CELE_T28F4.5 (Mammalian cell Death Associated Protein related), Caenorhabditis elegans [Q22850]

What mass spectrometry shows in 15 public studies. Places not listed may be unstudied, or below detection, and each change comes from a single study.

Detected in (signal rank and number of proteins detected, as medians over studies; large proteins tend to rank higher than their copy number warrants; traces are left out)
• whole body; no. 1700 of 5100 (3 studies, 1200 to 2100)
• dauer larva; no. 1400 of 3100 (1 study)
• whole organism; no. 1900 of 4100 (4 studies, 660 to 2400)
• whole animal; no. 1900 of 4100 (2 studies, 1200 to 2600)

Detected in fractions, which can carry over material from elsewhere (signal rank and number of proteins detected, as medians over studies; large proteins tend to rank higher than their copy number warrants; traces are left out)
• whole-animal lysate, soluble fraction; no. 920 of 4000 (1 study)

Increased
• single whole aged Caenorhabditis elegans worms; mobility class C vs mobility class A: 2.2-fold (n=10)
• single whole aged Caenorhabditis elegans worms; mobility class C vs mobility class B: 2.2-fold (n=10)
• whole L1 larvae of Caenorhabditis elegans (wild type N2); UV-B (60 mJ/cm2, 6 h) vs mock treatment: 3.5-fold (n=5)
• whole L1 larvae of Caenorhabditis elegans lin-52(n771) mutants; UV-B (60 mJ/cm2, 6 h) vs mock treatment: 3.4-fold (n=5)
• whole adult C. elegans worms; daf-2(e1370) vs wild type, both at day 15 of adulthood: 4.7-fold (n=4)
• whole adult Caenorhabditis elegans worms fed E. coli HT115; ncl-1 RNAi vs control RNAi at adult day 2: 1.8-fold (n=5)
• whole adult Caenorhabditis elegans worms fed E. coli HT115; adult day 12 vs adult day 2, both control RNAi: 1.8-fold (n=5)
• 1-day-old adult Caenorhabditis elegans sek-1 mutant worms; cisplatin (300 ug/ml, 6 h) vs untreated, in sek-1 mutants: 4.1-fold (n=4)

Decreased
• whole adult C. elegans worms; day 15 vs day 1 of adulthood, wild type: 1.5-fold (n=4)
• whole 4-day-old adult Caenorhabditis elegans EG1285 unc-47p::GFP GABAergic reporter worms; 200 µg/mL silica nanoparticles vs water mock control: 3.2-fold (n=6)

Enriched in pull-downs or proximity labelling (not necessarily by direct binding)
• streptavidin pull-downs of biotinylated proteins from whole Caenorhabditis elegans animals; DAF-16::TurboID pull-down vs control line pull-down, wild-type background: quantified only in DAF-16 wild type (n=3)
• streptavidin pull-downs of biotinylated proteins from whole Caenorhabditis elegans animals; DAF-16::TurboID pull-down in daf-2(e1370) vs control line pull-down: quantified only in DAF-16 daf-2 (n=3)